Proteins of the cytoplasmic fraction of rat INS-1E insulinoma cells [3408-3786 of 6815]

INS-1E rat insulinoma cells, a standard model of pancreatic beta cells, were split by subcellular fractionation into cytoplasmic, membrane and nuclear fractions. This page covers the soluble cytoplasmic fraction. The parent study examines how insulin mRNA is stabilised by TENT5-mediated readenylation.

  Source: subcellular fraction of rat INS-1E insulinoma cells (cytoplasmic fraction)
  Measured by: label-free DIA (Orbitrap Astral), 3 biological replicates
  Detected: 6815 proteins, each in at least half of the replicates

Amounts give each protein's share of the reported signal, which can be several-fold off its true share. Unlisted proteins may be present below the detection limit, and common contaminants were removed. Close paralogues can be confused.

Rank	Gene	Protein	Amount (ppm)	Detected in
3408	Vps16	Vacuolar protein sorting-associated protein 16 homolog	10	3/3
3409	Necap2	Adaptin ear-binding coat-associated protein 2	10	3/3
3410	Hdac8	Histone deacetylase 8	10	3/3
3411	Hpgd	15-hydroxyprostaglandin dehydrogenase [NAD(+)]	10	3/3
3412	Cacul1	CDK2-associated and cullin domain-containing protein 1	10	3/3
3413	Pum2	Pumilio RNA-binding family member 2	10	3/3
3414	Vps18	Vacuolar protein sorting-associated protein 18 homolog	10	3/3
3415	Cnot7	poly(A)-specific ribonuclease	10	3/3
3416	Gins3	DNA replication complex GINS protein PSF3	9.9	3/3
3417	Socs2	Suppressor of cytokine signaling 2	9.9	3/3
3418	Unc80	Unc-80 homolog, NALCN channel complex subunit	9.9	3/3
3419	Uggt1	UDP-glucose:glycoprotein glucosyltransferase 1	9.9	3/3
3420	Wdr48	WD repeat-containing protein 48	9.9	3/3
3421	Strada	STE20-related kinase adapter protein alpha	9.9	3/3
3422	Phlpp2	PH domain leucine-rich repeat-containing protein phosphatase 2	9.9	3/3
3423	Alms1	ALMS1, centrosome and basal body associated protein	9.9	3/3
3424	Bag1	BAG family molecular chaperone regulator 1	9.9	3/3
3425	Ankrd54	Ankyrin repeat domain-containing protein 54	9.8	3/3
3426	Snu13l1	NHP2-like protein 1	9.8	3/3
3427	Smarcad1	SWI/SNF-related matrix-associated actin-dependent regulator of chromatin subfamily A containing DEAD/H box 1	9.8	3/3
3428	Sp1	Transcription factor Sp1	9.8	3/3
3429	Irf2bpl	Probable E3 ubiquitin-protein ligase IRF2BPL	9.8	3/3
3430	Tnrc6b	Trinucleotide repeat containing adaptor 6B	9.8	3/3
3431	Mns1	Meiosis-specific nuclear structural protein 1	9.8	3/3
3432	Ppp2r3b	Protein phosphatase 2, regulatory subunit B'', beta	9.8	3/3
3433	Amn1	Protein AMN1 homolog	9.8	3/3
3434	Dxo	Decapping and exoribonuclease protein	9.8	3/3
3435	Hps3	Hermansky-Pudlak syndrome 3 protein homolog	9.8	3/3
3436	Gprin1	G protein-regulated inducer of neurite outgrowth 1	9.8	3/3
3437	Cmas	N-acylneuraminate cytidylyltransferase	9.7	3/3
3438	Iqce	IQ motif containing E	9.7	3/3
3439	Zkscan1	Zinc finger protein with KRAB and SCAN domains 1	9.7	3/3
3440	Itch	E3 ubiquitin-protein ligase	9.7	3/3
3441	Ppp1r13l	Protein phosphatase 1, regulatory subunit 13 like	9.7	3/3
3442	Telo2	Telomere length regulation protein TEL2 homolog	9.7	3/3
3443	Map7d2	MAP7 domain containing 2	9.7	3/3
3444	Fer	Tyrosine-protein kinase Fer	9.7	3/3
3445	Rpl36l5	60S ribosomal protein L36	9.7	3/3
3446	Dhx9	ATP-dependent RNA helicase A	9.7	3/3
3447	Fam32a	Protein FAM32A	9.7	3/3
3448	Hnrnpdl	Heterogeneous nuclear ribonucleoprotein D-like	9.7	3/3
3449	Katna1	Katanin p60 ATPase-containing subunit A1	9.7	3/3
3450	Rbbp5	Retinoblastoma-binding protein 5	9.6	3/3
3451	Prrc2b	Proline-rich coiled-coil 2B	9.6	3/3
3452	Pes1	Pescadillo homolog	9.6	3/3
3453	Tex30	Testis expressed 30	9.6	3/3
3454	Mfhas1	Multifunctional ROCO family signaling regulator 1	9.6	3/3
3455	Bcar1	Breast cancer anti-estrogen resistance protein 1	9.6	3/3
3456	Gigyf1	GRB10 interacting GYF protein 1	9.6	3/3
3457	Casc3	Protein CASC3	9.6	3/3
3458	Pank2	Pantothenate kinase 2	9.6	3/3
3459	Ppp1r14a	Protein phosphatase 1 regulatory subunit 14A	9.6	3/3
3460	Enpp5	Ectonucleotide pyrophosphatase/phosphodiesterase family member 5	9.6	3/3
3461	Prmt9	Protein arginine methyltransferase 9	9.6	3/3
3462	Ankle2	Ankyrin repeat and LEM domain-containing protein 2	9.6	3/3
3463	Pepd	Xaa-Pro dipeptidase	9.5	3/3
3464	Setdb1	SET domain bifurcated histone lysine methyltransferase 1	9.5	3/3
3465	Snx27	Sorting nexin-27	9.5	3/3
3466	Cdk8	Cyclin-dependent kinase 8	9.5	3/3
3467	Mapkap1	Target of rapamycin complex 2 subunit MAPKAP1	9.5	3/3
3468	Rgs10	Regulator of G-protein signaling 10	9.5	3/3
3469	Tshz1	Teashirt zinc finger homeobox 1	9.5	3/3
3470	Bloc1s3	Biogenesis of lysosome-related organelles complex 1 subunit 3	9.5	3/3
3471	Zfp609	Zinc finger protein 609	9.5	3/3
3472	Armc9	LisH domain-containing protein ARMC9	9.5	3/3
3473	Phldb1	Pleckstrin homology-like domain, family B, member 1	9.4	3/3
3474	Dennd1b	DENN domain containing 1B	9.4	3/3
3475	Ap4s1	AP complex subunit sigma	9.4	3/3
3476	Hipk3	Homeodomain-interacting protein kinase 3	9.4	3/3
3477	Haus7	HAUS augmin-like complex, subunit 7	9.4	3/3
3478	Ten1	TEN1 subunit of CST complex	9.4	3/3
3479	Dennd1a	DENN domain containing 1A	9.4	3/3
3480	Ascc2	Activating signal cointegrator 1 complex subunit 2	9.4	3/3
3481	Fbxo10	F-box only protein 10	9.4	3/3
3482	Zc3hav1	Zinc finger CCCH-type antiviral protein 1	9.3	3/3
3483	Camkv	CaM kinase-like vesicle-associated protein	9.3	3/3
3484	Scamp3	Secretory carrier-associated membrane protein	9.3	3/3
3485	Ap3s2	Adaptor related protein complex 3 subunit sigma 2	9.3	3/3
3486	Pxk	PX domain-containing protein kinase-like protein	9.3	3/3
3487	Cnot6l	poly(A)-specific ribonuclease	9.3	3/3
3488	Pgbd5	PiggyBac transposable element derived 5	9.3	3/3
3489	Unc79	Unc-79 homolog, NALCN channel complex subunit	9.3	3/3
3490	Bsn	Bassoon (presynaptic cytomatrix protein)	9.3	3/3
3491	Itfg2	Integrin alpha FG-GAP repeat containing 2	9.3	3/3
3492	Fbxo33	F-box protein 33	9.3	3/3
3493	Lrrc20	Leucine rich repeat containing 20	9.3	3/3
3494	Mapk4	Mitogen-activated protein kinase 4	9.3	3/3
3495	Ccnh	Cyclin-H	9.2	3/3
3496	Ttc12	Tetratricopeptide repeat protein 12	9.2	3/3
3497	Kif16b	Kinesin family member 16B	9.2	3/3
3498	Dvl1	Segment polarity protein dishevelled homolog DVL-1	9.2	3/3
3499	Chn3	Chimaerin	9.2	3/3
3500	Mcf2l	MCF.2 cell line derived transforming sequence-like	9.2	3/3
3501	Golgb1	Golgin B1	9.2	3/3
3502	Snrpb2	Small nuclear ribonucleoprotein polypeptide B2	9.2	3/3
3503	Nusap1	Nucleolar and spindle associated protein 1	9.2	3/3
3504	Mapk8ip1	C-Jun-amino-terminal kinase-interacting protein 1	9.2	3/3
3505	Ncoa3	Nuclear receptor coactivator	9.2	3/3
3506	Cryba2	Beta-crystallin A2	9.2	3/3
3507	Prkaa2	5'-AMP-activated protein kinase catalytic subunit alpha-2	9.2	3/3
3508	Fbxw2	F-box/WD repeat-containing protein 2	9.1	3/3
3509	Daxx	Death domain-associated protein 6	9.1	3/3
3510	Supt7l	STAGA complex 65 subunit gamma	9.1	3/3
3511	Ints3	Integrator complex subunit 3	9.1	3/3
3512	Inpp5e	Phosphatidylinositol polyphosphate 5-phosphatase type IV	9.1	3/3
3513	Fbxo11	F-box only protein 11	9.1	3/3
3514	Syngr1	Synaptogyrin-1	9.1	3/3
3515	Sympk	Symplekin scaffold protein	9.1	3/3
3516	Mthfd1l	Monofunctional C1-tetrahydrofolate synthase, mitochondrial	9.1	3/3
3517	Arfgap1	ADP-ribosylation factor GTPase-activating protein 1	9.1	3/3
3518	Rcor1	REST corepressor 1	9.1	3/3
3519	Lrsam1	E3 ubiquitin-protein ligase LRSAM1	9.1	3/3
3520	Camkmt	Calmodulin-lysine N-methyltransferase	9	3/3
3521	Nelfa	Negative elongation factor complex member A	9	3/3
3522	Pabpn1	Polyadenylate-binding protein 2	9	3/3
3523	Tfdp1	Transcription factor	9	3/3
3524	Fbxl18	F-box and leucine-rich repeat protein 18	9	3/3
3525	Rcor3	REST corepressor 3	9	3/3
3526	Vps35l	VPS35 endosomal protein-sorting factor-like	9	3/3
3527	Mmachc	Cyanocobalamin reductase / alkylcobalamin dealkylase	9	3/3
3528	Epb41l1	Band 4.1-like protein 1	8.9	3/3
3529	Ptpn13	Tyrosine-protein phosphatase non-receptor type 13	8.9	3/3
3530	Malt1	Paracaspase	8.9	3/3
3531	Elavl4	ELAV-like protein 4	8.9	3/3
3532	Clasp1	Cytoplasmic linker associated protein 1	8.9	3/3
3533	Rab12	Ras-related protein Rab-12	8.9	3/3
3534	Hexb	Beta-hexosaminidase subunit beta	8.9	3/3
3535	Bloc1s4	Biogenesis of lysosomal organelles complex 1 subunit 4	8.9	3/3
3536	Cd63	CD63 antigen	8.9	3/3
3537	Parp8	Poly [ADP-ribose] polymerase	8.9	3/3
3538	Sesn1	Sestrin 1	8.8	3/3
3539	Calml4	Calmodulin-like protein 4	8.8	3/3
3540	Fem1c	Protein fem-1 homolog C	8.8	3/3
3541	Slc25a2	Transcription initiation factor TFIID subunit 7	8.8	3/3
3542	Pyroxd1	Pyridine nucleotide-disulfide oxidoreductase domain-containing protein 1	8.8	3/3
3543	Dhx36	ATP-dependent DNA/RNA helicase DHX36	8.8	3/3
3544	Ero1a	ERO1-like protein alpha	8.8	3/3
3545	Exosc5	Exosome complex component RRP46	8.8	3/3
3546	Yaf2	YY1 associated factor 2	8.8	3/3
3547	Homer1	Homer protein homolog 1	8.8	3/3
3548	Trip10	Cdc42-interacting protein 4	8.8	3/3
3549	Polr3a	DNA-directed RNA polymerase subunit	8.8	3/3
3550	Mroh1	Maestro heat-like repeat family member 1	8.8	3/3
3551	Chtf8	Chromosome transmission fidelity protein 8 homolog	8.8	3/3
3552	Supt16h	FACT complex subunit	8.8	3/3
3553	Ppa2	inorganic diphosphatase	8.8	3/3
3554	Cdc27	Cell division cycle protein 27 homolog	8.7	3/3
3555	Ccdc85b	FOS like 1, AP-1 transcription factor subunit	8.7	3/3
3556	Ldlrap1	Low density lipoprotein receptor adapter protein 1	8.7	3/3
3557	Rsph1	Radial spoke head 1 homolog	8.7	3/3
3558	Sh3rf1	E3 ubiquitin-protein ligase SH3RF1	8.7	3/3
3559	Saal1	Serum amyloid A-like 1	8.7	3/3
3560	Hcfc2	Host cell factor 2	8.7	3/3
3561	Bicd1	BICD cargo adaptor 1	8.7	3/3
3562	Bbs2	Bardet-Biedl syndrome 2 protein homolog	8.7	3/3
3563	Dph1	2-(3-amino-3-carboxypropyl)histidine synthase subunit 1	8.7	3/3
3564	Rab11fip3	Rab11 family-interacting protein 3	8.7	3/3
3565	Emc8	ER membrane protein complex subunit 8	8.6	3/3
3566	Ift140	Intraflagellar transport protein 140 homolog	8.6	3/3
3567	Scfd2	Sec1 family domain containing 2	8.6	3/3
3568	Smarca2	SWI/SNF related, matrix associated, actin dependent regulator of chromatin, subfamily a, member 2	8.6	3/3
3569	Gins4	DNA replication complex GINS protein SLD5	8.6	3/3
3570	Rb1cc1	RB1-inducible coiled-coil protein 1	8.6	3/3
3571	Fem1b	Protein fem-1 homolog B	8.6	3/3
3572	Tfcp2	Transcription factor CP2	8.6	3/3
3573	Ogfod2	2-oxoglutarate and iron-dependent oxygenase domain containing 2	8.6	3/3
3574	Arsb	Arylsulfatase B	8.6	3/3
3575	Selenow	Selenoprotein W	8.6	3/3
3576	Uros	Uroporphyrinogen III synthase	8.6	3/3
3577	Nprl2	NPR2-like, GATOR1 complex subunit	8.6	3/3
3578	Usp16	Ubiquitin carboxyl-terminal hydrolase 16	8.6	3/3
3579	Bcl2l14	Apoptosis facilitator Bcl-2-like protein 14	8.6	3/3
3580	Ddx19b	RNA helicase	8.6	3/3
3581	Znf830	Zinc finger protein 830	8.5	3/3
3582	Kat8	Histone acetyltransferase KAT8	8.5	3/3
3583	Prpf3	U4/U6 small nuclear ribonucleoprotein Prp3	8.5	3/3
3584	Coro2a	Coronin	8.5	3/3
3585	Cpeb4	Cytoplasmic polyadenylation element binding protein 4	8.5	3/3
3586	Csad	Cysteine sulfinic acid decarboxylase	8.5	3/3
3587	Gla	Alpha-galactosidase	8.5	3/3
3588	Mettl14	N(6)-adenosine-methyltransferase non-catalytic subunit METTL14	8.5	3/3
3589	Pikfyve	1-phosphatidylinositol 3-phosphate 5-kinase	8.5	3/3
3590	Tle3	TLE family member 3, transcriptional corepressor	8.5	3/3
3591	Map4k5	Mitogen-activated protein kinase kinase kinase kinase	8.5	3/3
3592	Ssna1	SS nuclear autoantigen 1	8.5	3/3
3593	Commd9	COMM domain containing 9	8.5	3/3
3594	Ryr2	Ryanodine receptor 2	8.4	2/3
3595	Kctd5	BTB/POZ domain-containing protein KCTD5	8.4	3/3
3596	Nek3	Serine/threonine-protein kinase Nek3	8.4	3/3
3597	Tle4	TLE family member 4, transcriptional corepressor	8.4	3/3
3598	Shank1	SH3 and multiple ankyrin repeat domains protein 1	8.4	3/3
3599	ENSRNOG00000069809	Uncharacterized protein	8.4	3/3
3600	Dmxl2	Dmx-like 2	8.4	3/3
3601	Osbpl3	Oxysterol-binding protein	8.4	3/3
3602	Fibp	FGF1 intracellular binding protein	8.4	3/3
3603	Pax6	Paired box protein Pax-6	8.4	3/3
3604	Mki67	Marker of proliferation Ki-67	8.3	3/3
3605	Haus8	HAUS augmin-like complex subunit 8	8.3	3/3
3606	Mepce	RNA methyltransferase	8.3	3/3
3607	Vamp7	Vesicle-associated membrane protein 7	8.3	3/3
3608	Dtx2	E3 ubiquitin-protein ligase	8.3	3/3
3609	Tbc1d10a	TBC1 domain family, member 10a	8.3	3/3
3610	Arrb2	Beta-arrestin-2	8.3	3/3
3611	Senp8	Sentrin-specific protease 8	8.3	3/3
3612	Plekhm1	Pleckstrin homology domain-containing family M member 1	8.3	3/3
3613	Rpp25l	Ribonuclease P protein subunit p25-like protein	8.3	3/3
3614	Borcs7	BLOC-1-related complex subunit 7	8.3	3/3
3615	Oxnad1	Oxidoreductase NAD-binding domain-containing protein 1	8.3	3/3
3616	Pnkp	Polynucleotide kinase 3'-phosphatase	8.2	3/3
3617	C10h17orf75	Similar to human chromosome 17 open reading frame 75	8.2	3/3
3618	Ddt	D-dopachrome decarboxylase	8.2	3/3
3619	Mesd	LRP chaperone MESD	8.2	3/3
3620	Gigyf2	GRB10 interacting GYF protein 2	8.2	3/3
3621	Rad18	E3 ubiquitin-protein ligase RAD18	8.2	3/3
3622	Mtrr	Methionine synthase reductase	8.2	3/3
3623	Llgl1	Lethal(2) giant larvae protein homolog 1	8.2	3/3
3624	Trit1	tRNA dimethylallyltransferase	8.2	3/3
3625	Clec16a	C-type lectin domain containing 16A	8.2	3/3
3626	Ggh	Gamma-glutamyl hydrolase	8.2	3/3
3627	Cdc25b	M-phase inducer phosphatase 2	8.2	3/3
3628	Ksr2	Kinase suppressor of ras 2	8.2	3/3
3629	Abl1	Tyrosine-protein kinase	8.2	3/3
3630	Hyi	Putative hydroxypyruvate isomerase	8.2	3/3
3631	Irgm2	Immunity-related GTPase family M member 2	8.2	3/3
3632	Znf148	Zinc finger protein 148	8.2	3/3
3633	Zpr1	Zinc finger protein ZPR1	8.2	3/3
3634	Plk1	Serine/threonine-protein kinase PLK	8.1	3/3
3635	Chd6	Chromodomain helicase DNA binding protein 6	8.1	3/3
3636	Trmt11	tRNA (guanine(10)-N(2))-methyltransferase TRMT11	8.1	3/3
3637	Fnip2	Folliculin interacting protein 2	8.1	3/3
3638	Cnot4	CCR4-NOT transcription complex, subunit 4	8.1	3/3
3639	Cabin1	Calcineurin-binding protein cabin-1	8.1	3/3
3640	Trim56	E3 ubiquitin-protein ligase TRIM56	8.1	3/3
3641	Atr	Serine/threonine-protein kinase ATR	8.1	3/3
3642	Uaca	Uveal autoantigen with coiled-coil domains and ankyrin repeats	8.1	3/3
3643	Mettl25b	Methyltransferase-like protein 25B	8.1	3/3
3644	Mblac1	Metallo-beta-lactamase domain-containing protein 1	8.1	3/3
3645	Syn2	Synapsin-2	8.1	3/3
3646	Gipc3	GIPC PDZ domain containing family, member 3	8.1	3/3
3647	Stmn3	Stathmin	8.1	3/3
3648	Ccdc85c	Coiled-coil domain containing 85C	8.1	3/3
3649	Ahi1	Abelson helper integration site 1	8.1	3/3
3650	Eif1ad	Probable RNA-binding protein EIF1AD	8.1	3/3
3651	Cab39l	Calcium binding protein 39-like	8.1	3/3
3652	Hnrnpul1	Heterogeneous nuclear ribonucleoprotein U-like 1	8	3/3
3653	Habp4	Intracellular hyaluronan-binding protein 4	8	3/3
3654	Cox7c	Cytochrome c oxidase subunit 7C, mitochondrial	8	3/3
3655	Usp32	ubiquitinyl hydrolase 1	8	3/3
3656	Ccdc92b	Coiled-coil domain containing 92B	8	3/3
3657	Ccdc9	Coiled-coil domain containing 9	8	3/3
3658	Txnip	Thioredoxin-interacting protein	8	3/3
3659	F8a1	40-kDa huntingtin-associated protein	8	3/3
3660	Sall1	Sal-like protein 1	8	3/3
3661	Txnrd3	thioredoxin-disulfide reductase (NADPH)	8	3/3
3662	Pja2	E3 ubiquitin-protein ligase Praja-2	8	3/3
3663	Rnf135	E3 ubiquitin-protein ligase RNF135	8	3/3
3664	Khdc4	KH homology domain-containing protein 4	8	3/3
3665	Sh3gl3	Endophilin-A3	8	3/3
3666	Mpp2	MAGUK p55 subfamily member 2	8	3/3
3667	Armcx2	Armadillo repeat containing, X-linked 2	7.9	3/3
3668	Slc3a2	Amino acid transporter heavy chain SLC3A2	7.9	3/3
3669	Lysmd1	LysM and putative peptidoglycan-binding domain-containing protein 1	7.9	3/3
3670	Gprin3	GPRIN family member 3	7.9	3/3
3671	Pop1	POP1 homolog, ribonuclease P/MRP subunit	7.9	3/3
3672	Kat7	Histone acetyltransferase	7.9	3/3
3673	Rimbp2	RIMS binding protein 2	7.9	3/3
3674	Ppfibp1	PPFIA binding protein 1	7.9	3/3
3675	Mmd	Monocyte to macrophage differentiation-associated	7.9	3/3
3676	Pou2f1	POU domain protein	7.9	3/3
3677	Rbpj	Recombination signal binding protein for immunoglobulin kappa J region	7.9	3/3
3678	Ccdc97	Coiled-coil domain containing 97	7.8	3/3
3679	Oat	Ornithine aminotransferase, mitochondrial	7.8	3/3
3680	Kmt2d	Histone-lysine N-methyltransferase 2D	7.8	3/3
3681	A1cf	APOBEC1 complementation factor	7.8	3/3
3682	Pcbd2	4a-hydroxytetrahydrobiopterin dehydratase	7.8	3/3
3683	Snrnp27	U4/U6.U5 small nuclear ribonucleoprotein 27 kDa protein	7.8	3/3
3684	Spock1	Testican-1	7.8	3/3
3685	Dtx3l	E3 ubiquitin-protein ligase	7.8	3/3
3686	Gtf2e1	General transcription factor IIE subunit 1	7.8	3/3
3687	Cd200	OX-2 membrane glycoprotein	7.8	3/3
3688	Plekha2	Pleckstrin homology domain containing A2	7.8	3/3
3689	Ireb2	Iron-responsive element-binding protein 2	7.8	3/3
3690	Snupn	Snurportin-1	7.8	3/3
3691	Fkbp1b	Peptidyl-prolyl cis-trans isomerase FKBP1B	7.8	3/3
3692	Itsn2	Intersectin 2	7.8	3/3
3693	Ggt7	Glutathione hydrolase 7	7.8	3/3
3694	Ube3b	Ubiquitin-protein ligase E3B	7.8	3/3
3695	Fbxl14	F-box/LRR-repeat protein 14	7.8	3/3
3696	Tpm1	Tropomyosin alpha-1 chain	7.8	3/3
3697	Arhgef6	Rho guanine nucleotide exchange factor 6	7.8	3/3
3698	Dlg4	Disks large homolog 4	7.8	3/3
3699	Rab9b	small monomeric GTPase	7.8	3/3
3700	Cd47	Leukocyte surface antigen CD47	7.7	3/3
3701	Znhit2	Zinc finger, HIT-type containing 2	7.7	3/3
3702	Kbtbd4	Kelch repeat and BTB domain containing 4	7.7	3/3
3703	Cnot10	CCR4-NOT transcription complex subunit 10	7.7	3/3
3704	Ric1	Protein RIC1 homolog	7.7	3/3
3705	Celf1	CUGBP, Elav-like family member 1	7.7	3/3
3706	Phf2	Lysine-specific demethylase PHF2	7.7	3/3
3707	Hexim1	Protein HEXIM1	7.7	3/3
3708	Med18	Mediator of RNA polymerase II transcription subunit 18	7.7	3/3
3709	Lad1	Ladinin-1	7.7	3/3
3710	Ccna2	Cyclin-A2	7.7	3/3
3711	Smg5	Nonsense-mediated mRNA decay factor	7.6	3/3
3712	Srgap1	SLIT-ROBO Rho GTPase-activating protein 1	7.6	3/3
3713	Hus1	Checkpoint protein	7.6	3/3
3714	Edrf1	Erythroid differentiation regulatory factor 1	7.6	3/3
3715	Stxbp3	Syntaxin binding protein 3	7.6	3/3
3716	Celf2	CUGBP Elav-like family member 2	7.6	3/3
3717	C7h8orf33	Similar to human chromosome 8 open reading frame 33	7.6	3/3
3718	Mov10	RNA helicase	7.6	3/3
3719	Atg101	Autophagy-related protein 101	7.6	3/3
3720	Vgll4	Vestigial like 4 (Drosophila)	7.6	3/3
3721	Taf9	Transcription initiation factor TFIID subunit 9	7.6	3/3
3722	Mlf2	Myeloid leukemia factor 2	7.6	3/3
3723	Gsta4	Glutathione S-transferase alpha-4	7.6	3/3
3724	Tti1	TELO2-interacting protein 1 homolog	7.6	3/3
3725	Hexa	Beta-hexosaminidase subunit alpha	7.6	3/3
3726	Cep170	Centrosomal protein 170	7.6	3/3
3727	Ubp1	Upstream-binding protein 1	7.6	3/3
3728	Wdfy1	WD repeat and FYVE domain-containing protein 1	7.6	3/3
3729	Rgs12	Regulator of G-protein signaling 12	7.5	3/3
3730	Llph	Protein LLP homolog	7.5	3/3
3731	Inpp4b	phosphatidylinositol-3,4-bisphosphate 4-phosphatase	7.5	3/3
3732	Ube2l6	Ubiquitin/ISG15-conjugating enzyme E2 L6	7.5	3/3
3733	Dimt1	rRNA adenine N(6)-methyltransferase	7.5	3/3
3734	Ash2l	ASH2 like histone lysine methyltransferase complex subunit	7.5	3/3
3735	Churc1	Protein Churchill	7.5	3/3
3736	Smcr8	SMCR8-C9orf72 complex subunit	7.5	3/3
3737	Cdk20	Cyclin-dependent kinase 20	7.5	3/3
3738	Mtm1	Myotubularin	7.5	3/3
3739	Ercc2	DNA 5'-3' helicase	7.5	3/3
3740	Exosc9	Exosome complex component RRP45	7.5	3/3
3741	Ncapd3	Condensin-2 complex subunit D3	7.4	3/3
3742	Fnip1	Folliculin interacting protein 1	7.4	3/3
3743	Crip1	Cysteine-rich protein 1	7.4	3/3
3744	Kif7	Kinesin family member 7	7.4	3/3
3745	Pik3c2a	Phosphatidylinositol 4-phosphate 3-kinase C2 domain-containing subunit alpha	7.4	3/3
3746	Npm3	Nucleoplasmin-3	7.4	3/3
3747	Ptprn2	Receptor-type tyrosine-protein phosphatase N2	7.4	3/3
3748	Ncs1	Neuronal calcium sensor 1	7.4	3/3
3749	Ctu1	Cytoplasmic tRNA 2-thiolation protein 1	7.4	3/3
3750	Sash1	SAM and SH3 domain containing 1	7.4	3/3
3751	Gtdc1	tRNA-queuosine alpha-mannosyltransferase	7.3	3/3
3752	Crebbp	histone acetyltransferase	7.3	3/3
3753	Ppp4r4	Serine/threonine-protein phosphatase 4 regulatory subunit 4	7.3	3/3
3754	Cpeb2	Cytoplasmic polyadenylation element binding protein 2	7.3	3/3
3755	Parp9	Poly (ADP-ribose) polymerase family, member 9	7.3	3/3
3756	Jmjd1c	Probable JmjC domain-containing histone demethylation protein 2C	7.3	3/3
3757	Ldb1	LIM domain binding 1	7.3	3/3
3758	Gmpr	GMP reductase	7.3	3/3
3759	Elapor1	Endosome-lysosome associated apoptosis and autophagy regulator 1	7.3	3/3
3760	Ttc5	Tetratricopeptide repeat protein 5	7.3	3/3
3761	Ggnbp2	Gametogenetin-binding protein 2	7.3	3/3
3762	Ethe1	Persulfide dioxygenase ETHE1, mitochondrial	7.3	3/3
3763	Mapk11	mitogen-activated protein kinase	7.3	3/3
3764	Med20	Mediator of RNA polymerase II transcription subunit 20	7.3	3/3
3765	Nrf1	Nuclear respiratory factor 1	7.2	3/3
3766	Tulp4	Tubby-related protein 4	7.2	3/3
3767	Ripor2	Rho family-interacting cell polarization regulator 2	7.2	3/3
3768	Ccdc50	Coiled-coil domain containing 50	7.2	3/3
3769	Tubgcp6	Tubulin gamma complex component 6	7.2	3/3
3770	Cul9	Cullin-9	7.2	3/3
3771	Rnf25	Ring finger protein 25	7.2	3/3
3772	Ddx20	Probable ATP-dependent RNA helicase DDX20	7.2	3/3
3773	Sgsm3	Small G protein signaling modulator 3	7.2	3/3
3774	Nosip	Nitric oxide synthase-interacting protein	7.2	3/3
3775	Whrn	Whirlin	7.2	3/3
3776	Arrdc1	Arrestin domain-containing protein 1	7.2	3/3
3777	Mnat1	CDK-activating kinase assembly factor MAT1	7.2	3/3
3778	Sipa1l2	Signal-induced proliferation-associated 1 like 2	7.2	3/3
3779	Trip12	E3 ubiquitin-protein ligase	7.2	3/3
3780	Gid4	GID complex subunit 4	7.2	3/3
3781	Ncam1	Neural cell adhesion molecule 1	7.1	3/3
3782	Rad9a	Cell cycle checkpoint control protein	7.1	3/3
3783	Sorcs2	Sortilin-related VPS10 domain containing receptor 2	7.1	3/3
3784	Crppa	D-ribitol-5-phosphate cytidylyltransferase	7.1	3/3
3785	Kidins220	Kinase D-interacting substrate of 220 kDa	7.1	2/3
3786	Rpp38	Ribonuclease P/MRP subunit p38	7.1	3/3